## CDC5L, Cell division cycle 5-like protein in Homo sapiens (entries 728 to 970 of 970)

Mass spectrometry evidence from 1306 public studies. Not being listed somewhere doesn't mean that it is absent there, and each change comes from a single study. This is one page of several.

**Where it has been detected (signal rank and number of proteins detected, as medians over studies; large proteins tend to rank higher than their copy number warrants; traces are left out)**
neutrophils — no. 2100 of 4100 (2 studies, 1700 to 2500)
QH cells — no. 2000 of 3500 (1 study)
C3A cells — no. 2000 of 3400 (1 study)
CD8+ T cell clones — no. 1800 of 2800 (1 study)
myoblasts (Homo sapiens with Zika virus) — no. 2000 of 3300 (1 study)
primary hepatocytes — no. 2500 of 5400 (2 studies, 2400 to 2700)
adipose-derived stem cells — no. 1900 of 3100 (1 study)
jejunal enteroids — no. 2800 of 6700 (1 study)
adipocytes — no. 2200 of 3700 (2 studies, 2100 to 2200)
HCT-15 cells — no. 2700 of 5900 (2 studies, 1400 to 4100)
differentiated neural progenitor cells — no. 2700 of 5900 (1 study)
MDA-MB-415 cells — no. 2300 of 4000 (1 study)
high-grade glioma — no. 2100 of 3500 (2 studies, 1600 to 2600)
jejunal enterocytes — no. 2800 of 6200 (1 study)
myotubes — no. 2500 of 4800 (1 study)
Purkinje cells — no. 2100 of 3400 (1 study)
intracellular in epithelial cells (Pseudomonas aeruginosa with Homo sapiens) — no. 2400 of 4200 (1 study)
hippocampus — no. 2600 of 4700 (2 studies, 2200 to 3000)
olfactory mucosa — no. 2200 of 3300 (1 study)
brown adipocytes — no. 2100 of 3100 (1 study)
bone marrow mesenchymal progenitor cells — no. 2300 of 3500 (1 study)
bone marrow stromal stem cells — no. 2300 of 3700 (1 study)
perirhinal cortex — no. 2700 of 4900 (1 study)
HFF cells infected with parasites (Toxoplasma gondii with Homo sapiens) — no. 2500 of 4000 (1 study)
jejunal mucosa — no. 3100 of 6400 (1 study)
cardiac fibroblasts — no. 2600 of 3900 (1 study)
cerebral cortex — no. 3200 of 5600 (3 studies, 2600 to 3200)
CA1 region of hippocampus — no. 3100 of 5300 (1 study)
urinary bladder — no. 3000 of 4600 (1 study)
entorhinal cortex — no. 3100 of 4800 (1 study)
substantia nigra — no. 3300 of 5200 (1 study)
temporal cortex — no. 3500 of 5300 (1 study)

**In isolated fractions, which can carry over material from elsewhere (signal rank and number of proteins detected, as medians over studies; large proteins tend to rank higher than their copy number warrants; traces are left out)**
HL-60 cells, nucleus — no. 55 of 1300 (1 study)
fibroblasts, nucleus (Homo sapiens with Murine respirovirus) — no. 160 of 6600 (1 study)
RPE1 cells, chromatin — no. 150 of 4600 (1 study)
fibroblasts, nucleus — no. 180 of 6600 (1 study)
HAP1 cells, nucleus — no. 120 of 2400 (1 study)
KBM-7 cells, chromatin — no. 150 of 3200 (1 study)
HEK293F cells, nucleus — no. 190 of 5100 (1 study)
HEK293 cells, chromatin — no. 190 of 4500 (1 study)
Jurkat cells, nucleus — no. 150 of 1900 (1 study)
PC-3 cells, membranes — no. 240 of 4600 (1 study)
BEAS-2B cells, nucleus — no. 220 of 3600 (1 study)
REH cells, nucleus — no. 130 of 1400 (1 study)
HEK293 cells, Sarkosyl-soluble fraction — no. 270 of 3300 (1 study)
U2OS cells, chromatin — no. 300 of 3600 (2 studies, 230 to 380)
foreskin fibroblasts, nucleus — no. 340 of 4500 (1 study)
pancreatic cancer cell lines, nucleus — no. 270 of 2800 (1 study)
Huh7 cells, nucleus — no. 340 of 4200 (1 study)
HEK293T cells, microsomes — no. 420 of 6400 (1 study)
keratinocytes, integrin adhesion complexes — no. 210 of 1500 (1 study)
NCI-H358 tumoroids, extracellular matrix extract — no. 280 of 2500 (1 study)
HEK293 cells, nucleoplasm — no. 340 of 3700 (2 studies, 300 to 390)
HCT116 cells, nucleus — no. 330 of 3100 (4 studies, 72 to 760)
K562 cells, NP-40-soluble fraction — no. 440 of 5400 (1 study)
MDA-MB-231 cells, nucleus — no. 420 of 4600 (1 study)
K562 cells, lysosomal insoluble fraction — no. 410 of 3600 (1 study)
U2OS cells, microtubule-enriched residue — no. 370 of 2800 (1 study)
K562 cells, lysosomes — no. 440 of 3700 (1 study)
blood plasma, depleted of abundant proteins — no. 320 of 1900 (4 studies, 140 to 540)
U2OS cells, nucleus — no. 350 of 2300 (2 studies, 290 to 420)
HEK293F cells, sucrose cushion pellet — no. 330 of 2000 (1 study)
H1299 cells, nuclear inclusions — no. 440 of 3300 (1 study)
Huh7 cells, polysomes (Homo sapiens with Dengue virus) — no. 230 of 880 (1 study)
HEK293 cells, nucleus — no. 280 of 1200 (1 study)
colorectal cancer cell lines, culture medium — no. 510 of 4100 (1 study)
SU-DHL-5 cells, chromatin — no. 460 of 3400 (1 study)
naive pluripotent stem cells, chromatin — no. 620 of 5600 (1 study)
pancreatic cancer cell lines, culture medium — no. 570 of 4100 (1 study)
Huh7 cells, polysomes (Homo sapiens with Poliovirus) — no. 280 of 990 (1 study)
HEK293T cells, extracellular vesicles — no. 590 of 4200 (1 study)
HEK293T cells, REEP5-positive ER membrane vesicles — no. 560 of 3700 (1 study)
Huh7 cells, polysomes — no. 290 of 990 (1 study)
rhabdomyosarcoma cells, membranes — no. 640 of 4500 (1 study)
lung cancer cell lines, culture medium — no. 620 of 4100 (1 study)
cancer-associated fibroblasts, culture medium — no. 650 of 4100 (1 study)
BLaER1 cells, chromatin — no. 700 of 4800 (1 study)
HEK293 cells, polysome fractions 9-10 — no. 620 of 2900 (1 study)
hippocampus, RIPA buffer extract — no. 770 of 4200 (1 study)
RPMI 8226 cells, cell surface — no. 520 of 1700 (1 study)
HEK293 cells, polysome fractions 11-20 — no. 600 of 2300 (1 study)
engineered vascular tissue, ECM-enriched extract (guanidine) — no. 1100 of 7800 (1 study)
hippocampus, lysis buffer extract — no. 840 of 4300 (1 study)
pancreatic cancer cell lines, cell surface — no. 860 of 3600 (1 study)
HCT116 cells, membranes — no. 710 of 2400 (1 study)
NCI-H358 cells in decellularized lung scaffold, extracellular matrix extract (Homo sapiens with Rattus norvegicus) — no. 790 of 3000 (1 study)
kidney organoids, cellular fraction — no. 940 of 4100 (1 study)
iPSC-derived cardiac fibroblast matrix, decellularized extracellular matrix — no. 1100 of 5700 (1 study)
PNT2 cells, membranes — no. 830 of 3000 (1 study)
NGP cells, plasma membrane — no. 1100 of 5500 (1 study)
fetal cortex cerebroids, soluble ECM fraction — no. 820 of 2800 (1 study)
kidney organoids, extracellular matrix — no. 920 of 3500 (1 study)
IMR-90 cells, insoluble fraction — no. 1400 of 7300 (1 study)
virions (Zaire ebolavirus with Homo sapiens) — no. 960 of 3300 (1 study)
Jurkat cells, extracellular vesicles — no. 1000 of 3600 (1 study)
fibroblasts, organelles — no. 1400 of 6700 (1 study)
glioblastoma cells, mitochondria-associated membranes — no. 1600 of 7500 (1 study)
fibroblasts, organelles (Homo sapiens with Murine respirovirus) — no. 1800 of 6700 (1 study)
A549 cells, early endosomes (Homo sapiens with Influenza A virus) — no. 2100 of 7400 (1 study)

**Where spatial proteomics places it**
nucleus — U2OS cells, NCI-H1568 cells, NCI-H1975 cells, NCI-H2009 cells, NCI-H727 cells, HEK293 cells, SGBS preadipocytes, THP-1 cells, iNeurons, CFBE41o- cells
high-density nucleosol, including ribosome — HCC827 cells, MCF7 cells, NCI-H322 cells, U251 cells

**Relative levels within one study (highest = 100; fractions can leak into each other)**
embryoid bodies 100, induced pluripotent stem cells 80, foreskin fibroblasts 52
Caki-1 cells 100, ECRF24 cells 100, Caki-2 cells 92, ACHN cells 68, down to A-498 cells 49
HEL92.1.7 cells 100, SET-2 cells 91, UT-7 cells 88, NB4 cells 77, down to RS4;11 cells 41
KYSE-270 cells 100, COR-L24 cells 69, SU.86.86 cells 68, TT cells 42
fractions of trophectoderm stem cells: whole 100, nanovesicles 67
SW1990 cells 100, PANC-1 cells 82, Panc 10.05 cells 65, HPAC cells 59, down to AsPC-1 cells 41
K562 cells 100, U2OS cells 65, Jurkat cells 64, HEK293 cells 62, down to GAMG cells 29
gastric tumor stroma 100, gastric tumor tissue immune cells 73, gastric tumor tissue 30
fractions of neural stem cells: nucleus 100, cytosol 44, whole 44
fractions of HEK293T cells: microsomes 100, SEC61b-positive ER membrane vesicles 59, whole 45
fractions of MDA-MB-231 cells: small extracellular vesicles 100, blebbisomes 46, large extracellular vesicles 32, motile vesicles 26

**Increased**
HIV-1 and SARS-CoV-2 co-infection vs mock, in primary human brain astrocytes cultured from healthy cortical tissue: 1.4× (n=3)
development group (neonates and infants) vs children and adults, in brain microvessels isolated from post-mortem human cortex: 2.1× (n=10)
colorectal cancer tumor vs adjacent normal tissue, in colon tissue from colorectal cancer patients: 1.6× (n=45)
HCMV infection (72 h) vs mock, in wild-type cells, in human HFF-1 foreskin fibroblasts: 1.5× (n=4)
poliovirus (3 h) vs mock, in polysomes isolated from human Huh7 cells: 1.7× (n=3)
iPSC 201B7 vs parental dermal fibroblasts, in human induced pluripotent stem cells 201B7 vs human dermal fibroblasts HDF1388 in culture: 2.3× (n=3)
JC polyomavirus infection (day 28) vs mock infection, in small extracellular vesicles from the supernatant of human iPSC-derived astrocytes: quantified only in JCPyV D28 (n=4)
day 5 vs day 3 of doxycycline-induced NGN3 differentiation, in human NGN3-inducible iPSC-derived neurons (NGN3m line) differentiated in culture: 1.6× (n=3)
day 7 of differentiation vs day 0 iPSCs, in human Ff-I01 iPSCs differentiated into hepatocyte-like cells in 2D culture: 1.6× (n=3)
day 9 of differentiation vs day 0 iPSCs, in human Ff-I01 iPSCs differentiated into hepatocyte-like cells in 2D culture: 1.4× (n=3)
day 11 of differentiation vs day 0 iPSCs, in human Ff-I01 iPSCs differentiated into hepatocyte-like cells in 2D culture: 1.4× (n=3)
10-fold excess cysteine vs complete medium (24 h), in human K562 cells: 1.6× (n=4)
hepatocellular carcinoma tumor vs adjacent non-tumor tissue, in liver tissue from patients with hepatocellular carcinoma: 1.8× (n=124)
large cell neuroendocrine carcinoma vs adenocarcinoma, in early-stage non-small cell lung cancer tumours: 1.4× (n=10)
neural progenitor cells vs pluripotent stem cells, in neural progenitor cells differentiated from human induced pluripotent stem cells vs human induced pluripotent stem cells: 1.7× (n=6)
pancreatoblastoma vs normal, in formalin-fixed paraffin-embedded pancreas tissue from people: 1.8× (n=9)
FB23-2 (8 µM, 24 h) vs DMSO, in patient-derived SU-DIPGXIII diffuse midline glioma cells: 1.7× (n=3)
oxaliplatin vs untreated, both with OGT knockdown, in human SW620 colorectal cancer cells: 2.8× (n=3)
TNF plus cycloheximide (24 h) vs before treatment, in culture supernatant of human THP-1 cells: 1.9× (n=4)
TNF plus Smac mimetic plus IDN-6556 (3 h) vs untreated, in culture supernatant of human U937 cells: 2.2× (n=4)
CKD stage 3 vs healthy controls, in urine of adult people: 6.9× (n=6)
CKD stage 5 vs healthy controls, in urine of adult people: 6.1× (n=6)
CKD stage 5 vs CKD stage 1, in urine of adult people: 2.2× (n=9)

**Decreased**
neurons vs neural progenitor cells, in cortical neurons differentiated from human induced pluripotent stem cells vs neural progenitor cells differentiated from human induced pluripotent stem cells: 1.9× (n=6)
cortical organoids (IDMA medium) vs undifferentiated iPSCs, in 10-week cortical organoids differentiated from human induced pluripotent stem cells vs human induced pluripotent stem cells (UCLiOO017-A-1 line): 2.4× (n=3)
cortical organoids (BrainPhys medium) vs undifferentiated iPSCs, in 10-week cortical organoids differentiated from human induced pluripotent stem cells vs human induced pluripotent stem cells (UCLiOO017-A-1 line): 5.3× (n=3)
Plasmax vs DMEM culture medium, in human CRL-1620 brain cancer cells: quantified only in DMEM (n=3)
ADAM12S overexpression vs ZsGreen control, in human H1688 small cell lung cancer cells stably expressing ZsGreen: 1.5× (n=3)
POMGNT1 knockout vs wild type, in human HEK293T cells: 1.7× (n=5)
cysteine-free medium vs complete medium (24 h), in human HEK293T cells: 2.2× (n=4)
14 days on 3D PDMS scaffolds vs day 0, in CD34-positive hematopoietic stem cells from mobilized peripheral blood of healthy donors, expanded in vitro: 1.6× (n=4)
day 20 of HC3X differentiation vs day 0 undifferentiated, in human induced pluripotent stem cells undergoing hepatogenic differentiation: 3.5× (n=4)
ionizing radiation-induced senescence vs proliferating cells, in human hTERT RPE-1 retinal pigment epithelial cells: 2.2× (n=4)
Inflachromene (5 days) vs untreated, in proliferative early-passage human IMR90 lung fibroblasts: 1.7× (n=3)
Ngn2-induced neurons (18 days) vs hiPSCs, in human hiPSC-derived Ngn2-induced neurons vs human hiPSCs: 2.7× (n=2)
day 8 vs day 0 of neuronal differentiation, in H9 human embryonic stem cells differentiating into induced neurons by NGN2 induction: 1.4× (n=2)
day 40 neurons vs undifferentiated iPSCs, in human iPSC-derived NGN2-induced glial-free excitatory neurons (igNeurons) differentiated from iPSCs: 3.4× (n=3)
day 7 of neuronal induction vs undifferentiated iPSCs, in human iPSC-derived cells carrying doxycycline-inducible NGN2, cultured feeder-free: 1.8× (n=3)
day 14 of neuronal induction vs undifferentiated iPSCs, in human iPSC-derived cells carrying doxycycline-inducible NGN2, cultured feeder-free: 2× (n=3)
day 60 vs day 5 of maturation, cTnC D65A mutant, in human iPSC-derived cardiomyocytes: 6.2× (n=3)
day 10 of neuronal differentiation vs undifferentiated iPSCs, in human KOLF2.1J iPSCs differentiated into neurons in culture: 1.8× (n=5)
day 14 of neuronal differentiation vs undifferentiated iPSCs, in human KOLF2.1J iPSCs differentiated into neurons in culture: 2.1× (n=5)
day 21 of neuronal differentiation vs undifferentiated iPSCs, in human KOLF2.1J iPSCs differentiated into neurons in culture: 2.5× (n=5)
day 28 of neuronal differentiation vs undifferentiated iPSCs, in human KOLF2.1J iPSCs differentiated into neurons in culture: 2.2× (n=5)
day 21 of differentiation vs day 0 iPSCs, in human Ff-I01 iPSCs differentiated into hepatocyte-like cells in 2D culture: 1.4× (n=3)
heat shock (0 h recovery) vs mock shock, in NP-40-soluble proteins of human K562 cells: 1.6× (n=3)
heat shock (1 h recovery) vs mock shock, in NP-40-soluble proteins of human K562 cells: 1.5× (n=3)
heat shock (2 h recovery) vs mock shock, in NP-40-soluble proteins of human K562 cells: 1.5× (n=3)
heat shock (3 h recovery) vs mock shock, in NP-40-soluble proteins of human K562 cells: 1.3× (n=3)
ATP6V1E1 knockdown vs non-targeting control, in lysosomes isolated by Lyso-IP from human K562 CRISPRi cells (total lysosomal extract): 1.9× (n=3)
differentiation day 4 (96 h) vs proliferating myoblasts (day -1), in immortalized human KM155C25 skeletal muscle satellite cells: 1.3× (n=3)
LNCaP prostate cancer cells vs benign RWPE-1 cells, both in MEM, in human LNCaP prostate cancer cells vs human RWPE-1 benign prostate epithelial cells: 2.1× (n=3)
palbociclib (7 days) vs DMSO, in serum-containing medium, in human MDA-MB-231 breast cancer cells: 2.4× (n=2)
palbociclib (7 days) vs DMSO, serum-free medium for the last 24 h, in human MDA-MB-231 breast cancer cells: 2× (n=3)
radioresistant vs parental (radiosensitive), in human MDA-MB-231 triple-negative breast cancer cells: 1.5× (n=3)
formalin-fixed paraffin-embedded vs fresh frozen preservation, in WHO grade I meningioma tumour tissue from patients: 1.7× (n=8)
0.5 µM decitabine vs untreated, in human MOLM-13 acute myeloid leukemia cells: 1.7× (n=4)
100 nM crenolanib vs DMSO control, in human MOLM-14 acute myeloid leukemia cells: 1.4× (n=3)
PC3 prostate cancer cells vs benign RWPE-1 cells, both in MEM, in human PC3 prostate cancer cells vs human RWPE-1 benign prostate epithelial cells: 1.6× (n=3)
day 8 vs day 0 of neuronal induction, 2D culture, in human ReNcell neural stem cells differentiated into neurons: 1.4× (n=2)
day 18 vs day 0 of neuronal induction, 2D culture, in human ReNcell neural stem cells differentiated into neurons: 1.7× (n=2)
day 3 vs day 0 of neuronal induction, 3D culture, in human ReNcell neural stem cells differentiated into neurons: 1.3× (n=2)
day 8 vs day 0 of neuronal induction, 3D culture, in human ReNcell neural stem cells differentiated into neurons: 1.5× (n=2)
day 18 vs day 0 of neuronal induction, 3D culture, in human ReNcell neural stem cells differentiated into neurons: 2.1× (n=2)
20 nm ammonium gold nanoparticles (15 µg/mL, 24 h) vs untreated, in undifferentiated human THP-1 monocytic cells: 1.5× (n=3)

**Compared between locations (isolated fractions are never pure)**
embryonal carcinoma cells vs foreskin fibroblasts, in Homo sapiens: 2.2× higher (n=3)
late vs early endosomes, infected without amphotericin B, in Homo sapiens A549 cells: 1.9× lower (n=3)
primary adipocytes vs stromal vascular fraction, in Homo sapiens: 1.9× lower (n=7)
immune-enriched vs tumor-enriched cellular neighborhood, in archival FFPE triple-negative breast cancer tissue, laser-microdissected cellular neighborhoods: 1.6× lower (n=4)
nucleus vs cytosol, resting cells, in Homo sapiens CD4+ T cells: 9.5× higher (n=3)
isolated cerebral vessels vs bulk cortical tissue, in cortical brain tissue of healthy adult humans: 3.3× higher (n=4)
nucleus vs cytoplasm in mock-infected cells, in Homo sapiens cultured cells: 63× higher (n=4)
embryonic stem cells vs foreskin fibroblasts, in Homo sapiens: 1.7× higher (n=3)
fibroblasts vs iPSCs, in Homo sapiens: 1.5× lower (n=3)
foreskin fibroblasts vs H9 embryonic stem cells, in Homo sapiens: 1.3× lower (n=3)
foreskin fibroblasts vs HS980 embryonic stem cells, in Homo sapiens: 1.3× lower (n=3)
nuclear vs cytoplasmic fraction, mock-infected, in Homo sapiens foreskin fibroblasts: 29× higher (n=3)
tumor cell regions vs cancer-associated fibroblast regions, in Homo sapiens: 3.4× lower (n=3)
nuclear fraction vs cytoplasmic fraction, in Homo sapiens HEK293F cells: 17× higher (n=4)
microsomes vs cell lysate, in human HEK293T cells expressing cleavable epitope-tagged REEP5: 1.6× higher (n=3)
microsomes vs cell lysate, in human HEK293T cells expressing cleavable epitope-tagged SEC61b: 2.1× higher (n=3)
Huh-7 Lunet hepatoma cells vs HEK293 cells, in Homo sapiens: 1.7× lower (n=4)
HUVECs vs iPSCs, in Homo sapiens: 2.1× lower (n=3)
neurites vs somata, wild-type ZNF804A, in Homo sapiens iPSC-derived cortical neurons: 2.8× lower (n=5)
KURAMOCHI vs OVSAHO cells, in Homo sapiens: 1.8× lower (n=6)
KURAMOCHI vs CAOV3 cells, in Homo sapiens: 1.6× lower (n=6)
MoVes vs small EVs, in extracellular vesicles from human MDA-MB-231 breast cancer cells: 3.7× lower (n=3)
nucleus vs whole cell input, in human neural stem cells: 2.2× higher (n=4)
nucleus vs cytosol, in human neural stem cells: 2.2× higher (n=4)
PC3 vs 22RV1 cells, both vehicle controls in full medium, in Homo sapiens: 2.1× higher (n=2)
RKO cells vs iPSCs, in Homo sapiens: 1.3× lower (n=3)
type II vs type I fibers, before training, in Homo sapiens skeletal muscle: 1.6× lower (n=12)
small membrane-bound remnants vs cell lysate, in human SW620 colorectal cancer cells: quantified only in SW620 lysate (n=3)
white matter vs cortex in control brain, in laser-microdissected formalin-fixed post-mortem human brain tissue: 2.9× higher (n=3)

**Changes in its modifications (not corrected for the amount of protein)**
K447 acetylation (Q99459): HDAC3 knockout with catalytically inactive HDAC3 vs wild type, in human HAP1 cells: 1.4× higher (n=3)
K782 acetylation (Q99459): KANSL2 knockout vs wild type, in human JJN3 multiple myeloma cells: 1.5× lower (n=4)
S303 phosphorylation (Q99459): 10% serum (10 min) vs untreated, in human cardiac myocytes (HCM) in culture: 2.7× lower (n=4)
S303 phosphorylation (Q99459): lapatinib (24 h) vs DMSO, in human OE19 oesophageal adenocarcinoma cells: 1.7× higher (n=3)
S303 phosphorylation (Q99459): USP7 inhibitor (2 h) vs untreated, in human retinal pigment epithelial cells: 4.2× higher (n=3)
S303 phosphorylation (Q99459): USP7 inhibitor (4 h) vs untreated, in human retinal pigment epithelial cells: 7.4× higher (n=2)
S303 phosphorylation (Q99459): okadaic acid vs untreated, in human retinal pigment epithelial cells: 6× higher (n=3)
S358 phosphorylation (Q99459): okadaic acid vs untreated, in human retinal pigment epithelial cells: 4.9× higher (n=3)
S410 phosphorylation (Q99459): 30 min anti-IgM stimulation vs unstimulated, both with DMSO solvent, in human BL-2 Burkitt lymphoma cells: 1.3× higher (n=2)
S427 phosphorylation (Q99459): vvDD-IL2 vaccinia virus infection vs mock, in human PANC-1 pancreatic carcinoma cells: 1.5× lower (n=4)
T227 phosphorylation (Q99459): lapatinib (24 h) vs DMSO, in human OE19 oesophageal adenocarcinoma cells: 1.6× higher (n=3)
T385 phosphorylation (Q99459): USP7 inhibitor (2 h) vs untreated, in human retinal pigment epithelial cells: 1.3× lower (n=3)
T385 phosphorylation (Q99459): USP7 inhibitor (4 h) vs untreated, in human retinal pigment epithelial cells: 1.4× lower (n=2)
T385 phosphorylation (Q99459): DYRK1A(WT)-SFB overexpression vs parental, in human RPE-1 retinal pigment epithelial cells: 1.4× lower (n=4)
T396 phosphorylation (Q99459): USP7 inhibitor (4 h) vs untreated, in human retinal pigment epithelial cells: 1.3× lower (n=2)
T404 phosphorylation (Q99459): 10% serum (10 min) vs untreated, in human BT-474 cells: 4.8× higher (n=4)
T411 phosphorylation (Q99459): DYRK1A(WT)-SFB overexpression vs parental, in human RPE-1 retinal pigment epithelial cells: 1.5× higher (n=4)
T411 phosphorylation (Q99459): kinase-dead DYRK1A(K188R)-SFB vs wild-type DYRK1A-SFB overexpression, in human RPE-1 retinal pigment epithelial cells: 1.7× lower (n=4)
T415 phosphorylation (Q99459): DYRK1B-SFB overexpression (doxycycline, 36 h) vs DYRK1B control line, in human RPE1 epithelial cells: 5.1× lower (n=2)
T424 phosphorylation (Q99459): 10% serum (10 min) vs untreated, in human DLD-1 cells: 2.8× lower (n=4)
T424 phosphorylation (Q99459): DYRK1B-SFB overexpression (doxycycline, 36 h) vs DYRK1B control line, in human RPE1 epithelial cells: 5.1× lower (n=2)
T429 phosphorylation (Q99459): vvDD-IL2 vaccinia virus infection vs mock, in human PANC-1 pancreatic carcinoma cells: 1.7× lower (n=4)
T430 phosphorylation (Q99459): 10% serum (10 min) vs untreated, in human MIA PaCa-2 cells: 82× lower (n=4)
T430 phosphorylation (Q99459): vvDD-IL2 vaccinia virus infection vs mock, in human PANC-1 pancreatic carcinoma cells: 1.8× lower (n=4)
T438 phosphorylation (Q99459): hypoxia and glucose deprivation vs normoxia and glucose-replete, in human 5637 bladder cancer cells: 3.4× lower (n=3)
T438 phosphorylation (Q99459): Salmonella infection (30 min) vs uninfected, in human HCT116 cells: 1.6× lower (n=3)
T438 phosphorylation (Q99459): Salmonella infection (2 h) vs uninfected, in human HCT116 cells: 1.6× lower (n=3)
T438 phosphorylation (Q99459): vvDD-IL2 vaccinia virus infection vs mock, in human PANC-1 pancreatic carcinoma cells: 1.7× lower (n=4)
T438 phosphorylation (Q99459): LY2874455 (100 nM) vs FGF1 (100 ng/ml), in human RMS559 rhabdomyosarcoma cells (FGFR4 V550L): 5.4× higher (n=3)
T438 phosphorylation (Q99459): hypoxia and glucose deprivation vs normoxia and glucose-replete, in human T24 bladder cancer cells: 4.1× lower (n=3)
T438 and/or T442 phosphorylation (Q99459): cisplatin for 24 h vs untreated, V5 control cells, in human OVCAR5 ovarian cancer cells: 2.3× higher (n=4)
T442 phosphorylation (Q99459): hypoxia and glucose deprivation vs normoxia and glucose-replete, in human 5637 bladder cancer cells: 2.6× lower (n=3)
T442 phosphorylation (Q99459): HBSS starvation (1 h) vs fed DMEM, in human A549 cells: 1.6× lower (n=6)
T442 phosphorylation (Q99459): vvDD-IL2 vaccinia virus infection vs mock, in human PANC-1 pancreatic carcinoma cells: 1.6× lower (n=4)
T442 phosphorylation (Q99459): hypoxia and glucose deprivation vs normoxia and glucose-replete, in human T24 bladder cancer cells: 4× lower (n=3)
Y459 phosphorylation (Q99459): regorafenib, selumetinib, vemurafenib and GDC-0994 combination vs vehicle, in human SW620 colorectal carcinoma cells: 2.5× higher (n=2)
Y511 phosphorylation (Q99459): 30 min anti-IgM stimulation vs unstimulated, both with DMSO solvent, in human BL-2 Burkitt lymphoma cells: 2.3× higher (n=2)